## 3-Hydroxykynurenine

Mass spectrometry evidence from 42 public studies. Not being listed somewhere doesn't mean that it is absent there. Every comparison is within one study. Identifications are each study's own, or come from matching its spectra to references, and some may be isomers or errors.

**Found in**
- urine (Homo sapiens) [7 studies]
- blood serum (Homo sapiens) [4 studies]
- blood serum (Canis lupus familiaris) [2 studies]
- left ventricle (Homo sapiens) [2 studies]
- feces (Homo sapiens) [2 studies]
- liver (Mus musculus) [2 studies]
- eggs (Aedes albopictus) [1 study]
- whole animal (Aphaenogaster picea) [1 study]
- whole body (Drosophila melanogaster) [1 study]
- whole body (Drosophila pseudoobscura) [1 study]
- whole body (Drosophila sechellia) [1 study]
- whole body (Drosophila simulans) [1 study]
- pancreas (Homo sapiens) [1 study]
- prostate (Homo sapiens) [1 study]
- blood plasma (Homo sapiens) [1 study]
- breast milk (Homo sapiens) [1 study]
- esophagus (Homo sapiens) [1 study]
- clear cell renal cell carcinoma (Homo sapiens) [1 study]
- kidney (Homo sapiens) [1 study]
- right atrium (Homo sapiens) [1 study]
- right ventricle (Homo sapiens) [1 study]
- liver (Macaca fascicularis) [1 study]
- hepatic portal vein serum (Macaca fascicularis) [1 study]
- pupa (Megachile rotundata) [1 study]
- placenta (Mus musculus) [1 study]
- kidney cortex (Mus musculus) [1 study]
- urine (Mus musculus) [1 study]
- blood plasma (Mus musculus) [1 study]
- bone marrow-derived macrophages (Mus musculus) [1 study]
- heart (Mus musculus) [1 study]
- gastrocnemius muscle (Mus musculus) [1 study]
- extensor digitorum longus muscle (Mus musculus) [1 study]
- soleus muscle (Mus musculus) [1 study]
- blood serum (Mus musculus) [1 study]
- liver (Rattus norvegicus) [1 study]
- blood plasma (Rattus norvegicus) [1 study]
- blood plasma (Tamiasciurus hudsonicus) [1 study]
- flag leaf (Triticum aestivum) [1 study]

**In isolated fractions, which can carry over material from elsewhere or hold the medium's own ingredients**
- breast milk, fat fraction (Homo sapiens) [1 study]
- breast milk, skim fraction (Homo sapiens) [1 study]
- reactor water, culture medium (microbial community) [1 study]

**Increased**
- blood plasma of adult patients hospitalized with suspected infection and control participants | melioidosis vs Escherichia coli infection | 3.1× (n=22)
- flag leaves of bread wheat cultivar Sonalika | high temperature vs control temperature, 7 days | 2.9× (n=6)
- flag leaves of stay-green bread wheat genotype | high temperature vs control temperature, 10 days | 3× (n=6)
- urine of adults with cholelithiasis vs urine of adults | cholelithiasis with Liver-Gallbladder Damp-Heat syndrome vs healthy | 2.7× (n=28)